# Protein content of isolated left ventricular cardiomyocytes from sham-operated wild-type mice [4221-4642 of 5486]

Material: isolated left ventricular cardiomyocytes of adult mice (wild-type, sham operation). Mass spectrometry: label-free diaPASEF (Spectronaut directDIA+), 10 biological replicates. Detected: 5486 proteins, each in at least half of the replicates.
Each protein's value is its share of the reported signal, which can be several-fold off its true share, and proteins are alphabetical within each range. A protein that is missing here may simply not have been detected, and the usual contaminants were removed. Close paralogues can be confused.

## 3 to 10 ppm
• 034
• 040
• 2410002F23Rik
• Abca7
• Abraxas2
• Acap2
• Acbd5
• Acbd6
• Adcy5
• Adi1
• Agap3
• Ahnak2
• Akap6
• Akap8
• Akr1b8
• Akt1
• Akt1s1
• Aldh16a1
• Alg11
• Alkbh5
• Anapc1
• Anapc5
• Ap4s1
• Apba3
• Apbb1
• Appl2
• Arfrp1
• Arhgap31
• Arhgap35
• Arhgef6
• Arih2
• Armt1
• Asap1
• Aspscr1
• Atp11b
• Atp11c
• Aup1
• Babam2
• Bag5
• Basp1
• Bcl2
• Bclaf1
• Bet1
• Bfar
• Bin2
• Borcs6
• Borcs7
• Brcc3
• Brox
• C9orf72
• Cab39l
• Camk1
• Caskin2
• Casp8
• Casz1
• Ccdc134
• Ccdc93
• Cdc16
• Cdc37l1
• Cdk11b
• Cdk2
• Cdk9
• Cdv3
• Cfd
• Cgnl1
• Chmp6
• Chmp7
• Ciao1
• Ciao2a
• Ciao3
• Ciapin1
• Cirbp
• Cnksr3
• Cnot9
• Coa8
• Cog3
• Cog8
• Col2a1
• Commd10
• Commd6
• Cops7b
• Coq8b
• Cox8b
• Cpeb3
• Cpm
• Cpped1
• Cps1
• Cpsf7
• Cradd
• Crbn
• Ctbs
• Cuta
• Cutc
• D17h6s53e
• D3Ertd751e
• Daglb
• Dbn1
• Ddrgk1
• Ddx56
• Dennd10
• Dennd3
• Dennd4c
• Dgat1
• Dgkz
• Dnaaf5
• Dnajb1
• Dnm1
• Dock7
• Drap1
• Dtd2
• E0CYV9 (Uncharacterized protein C4orf54 homolog)
• Eef1e1
• Eefsec
• Efl1
• Efnb1
• Egfr
• Eif1
• Eif4e3
• Eipr1
• Emg1
• Enoph1
• Enpp6
• Ensa
• Epb41l3
• Erc1
• Erlin1
• Exoc6
• Exosc7
• Fam114a2
• Fam120b
• Far1
• Fblim1
• Fbxo3
• Fbxo30
• Fcsk
• Fhip1b
• Fibp
• Fkbp11
• Fkbp15
• Fnbp1
• Fntb
• Frmd8
• Ftl1
• Gabpa
• Gca
• Gclc
• Gfpt1
• Gga2
• Ggps1
• Gipc3
• Gm27029
• Gmds
• Gne
• Gnpnat1
• Golph3
• Gosr2
• Gpr155
• Gripap1
• Gstm4
• Gtpbp10
• Gulp1
• H2-Aa
• Hebp1
• Hectd3
• Hgh1
• Hmbs
• Hmgcs1
• Homer3
• Hspb3
• Ifi35
• Ifit1
• Ifit3
• Ifrd2
• Inpp4a
• Ints3
• Iqgap2
• Irf2bpl
• Itch
• Itga8
• Itgb2
• Itgb4
• Itsn2
• Jmy
• Josd2
• Jpt1
• Kcmf1
• Kdelr2
• Kifc3
• Kpna2
• L3hypdh
• Lancl2
• Lgals3
• Lhpp
• Limd1
• Llgl2
• Lrch3
• Lrrc40
• Luc7l3
• Lztfl1
• Man2a2
• Mapk9
• Mark2
• Mbnl1
• Mcc
• Mcl1
• Mef2a/Mef2c
• Micu3
• Mindy1
• Mprip
• Mrto4
• Mta3
• Mtg2
• Mthfd2l
• Mtmr1
• Mtmr6
• Mycbp
• Myd88
• Myef2
• Myo9b
• Naa35
• Naaa
• Nde1
• Ndrg3
• Necap1
• Necap2
• Nemf
• Nf2
• Nfkb2
• Ngly1
• Nhlrc2
• Nrbp1
• Ntpcr
• Nub1
• Nudcd3
• Nup188
• Nup214
• Nup88
• Nxn
• Otulin
• P01753 (Ig heavy chain V region 186-1)
• Papola
• Parp14
• Patl1
• Pbdc1
• Pcyt2
• Pdcd4
• Pdcl3
• Pdlim3
• Pdxdc1
• Pdxk
• Pex19
• Pex26
• Pex5
• Pfas
• Pfdn6
• Phka1
• Phyhip
• Phykpl
• Pik3c3
• Pin1
• Pin4
• Pir
• Pithd1
• Plcd3
• Pld2
• Plekha2
• Plekhf1
• Plekhm2
• Plod2
• Plrg1
• Plxna2
• Pml
• Ppfia1
• Ppie
• Ppm1j
• Ppp1r11
• Ppp1r13l
• Ppp1r14c
• Ppp1r2
• Ppp2r5b
• Ppp3r1
• Ppp4c
• Prkcd
• Prkd2
• Prorsd1
• Prpf38a
• Psat1
• Psme3
• Ptgr1
• Ptk7
• Ptpn12
• Ptpn23
• Ptrhd1
• Pycr2
• Pycr3
• Qtrt2
• Rab27b
• Rab3ip
• Rabgap1l
• Rabggtb
• Rad50
• Ralgapa2
• Rapgef1
• Rapgef3
• Raver1
• Rbfa
• Rbfox2
• Rbm24
• Rbpms2
• Rcn3
• Rcsd1
• Relch
• Rgl2
• Ric8a
• Ripk1
• Rit1
• Rmdn2
• Rnase4
• Rnf14
• RO60
• Rpa3
• Rpe
• Rpia
• Rps6kb2
• Rwdd1
• Ryr1
• Scly
• Scrn1
• Scyl1
• Selenom
• Sephs2
• Septin5
• Setd7
• Sf3b5
• Sgta
• Sh3gl1
• Sh3kbp1
• Slc12a5
• Slc1a5
• Slc4a1ap
• Slc6a2
• Sltm
• Smarce1
• Smpx
• Smyd5
• Snap29
• Snx4
• Sphk2
• Sptlc1
• Sptlc2
• Sra1
• Srp19
• Srrm1
• Srrm2
• Stag1
• Stau1
• Stau2
• Stk24
• Stk38
• Stx17
• Stxbp5
• Sumo2
• Sympk
• Sync
• Synj1
• Tbc1d17
• Tbc1d22a
• Tbc1d24
• Tbc1d5
• Tbl1x
• Tek
• Tgoln1
• Thrap3
• Thumpd1
• Tmem161b
• Tmem165
• Tmem168
• Tmem263
• Tp53rkb
• Tpcn1
• Trak1
• Trim3
• Trim32
• Trip11
• Trip6
• Trmt5
• Tsr2
• Tubg1
• Tubgcp2
• Tubgcp4
• Tut7
• Txndc15
• Txnrd3
• Uap1
• Ube2a
• Ube2h
• Ube2r2
• Ube4b
• Ubxn4
• Uck2
• Ucp1
• Ugdh
• Upf2
• Upp1
• Usp24
• Vat1l
• Vbp1
• Vps26c
• Vps51
• Wasl
• Wdr26
• Wdr45
• Wdr7
• Wdr77
• Wnk1
• Xpot
• Ybx3
• Zc3h18
• Zc3h4
• Zfr
• Znf207
• Znfx1